== gly-7 – Probable N-acetylgalactosaminyltransferase 7, Caenorhabditis elegans ==

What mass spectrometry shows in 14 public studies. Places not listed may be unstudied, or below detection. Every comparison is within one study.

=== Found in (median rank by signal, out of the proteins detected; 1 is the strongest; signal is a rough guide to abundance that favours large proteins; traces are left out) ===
• young adult	rank 1500 of 5200 (2 studies, 1500 to 1600)
• whole animal	rank 1800 of 5500 (2 studies)
• L4 larva	rank 2200 of 6000 (1 study)
• whole organism	rank 2800 of 5100 (3 studies, 2200 to 3600)
• whole body	rank 3100 of 5200 (5 studies, 2500 to 3200)

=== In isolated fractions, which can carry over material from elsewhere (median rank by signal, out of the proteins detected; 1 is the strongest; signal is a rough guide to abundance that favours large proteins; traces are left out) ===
• L4 larva, mitochondria	rank 990 of 5900 (1 study)

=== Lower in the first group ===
• whole L1 larvae of Caenorhabditis elegans (wild type N2) | UV-B (60 mJ/cm2, 6 h) vs mock treatment | 2-fold (n=5)
• whole L1 larvae of Caenorhabditis elegans lin-52(n771) mutants | UV-B (60 mJ/cm2, 6 h) vs mock treatment | 1.8-fold (n=5)
• insoluble protein aggregates from Caenorhabditis elegans | day 6 vs day 0, wild type | 1.6-fold (n=3)